Caenorhabditis elegans ADP/ATP translocase (ant-1.3)

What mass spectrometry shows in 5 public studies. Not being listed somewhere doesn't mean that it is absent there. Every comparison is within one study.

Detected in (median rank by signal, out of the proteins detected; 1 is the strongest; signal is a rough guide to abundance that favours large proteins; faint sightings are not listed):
young adult  no. 1400 of 5400 (1 study)
whole organism  no. 2500 of 4200 (2 studies, 2100 to 3000)

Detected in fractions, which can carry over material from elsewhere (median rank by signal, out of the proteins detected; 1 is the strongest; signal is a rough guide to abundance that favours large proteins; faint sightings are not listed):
whole animal, polysomes  no. 670 of 2900 (1 study)

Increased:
adult day 10 vs adult day 5 — single whole adult Caenorhabditis elegans worms — 4.5x (n=10)
200 µg/mL silica nanoparticles vs water mock control — whole 4-day-old adult Caenorhabditis elegans EG1285 unc-47p::GFP GABAergic reporter worms — 1.9x (n=6)

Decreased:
day 6 vs day 0, wild type — insoluble protein aggregates from Caenorhabditis elegans — 2.3x (n=3)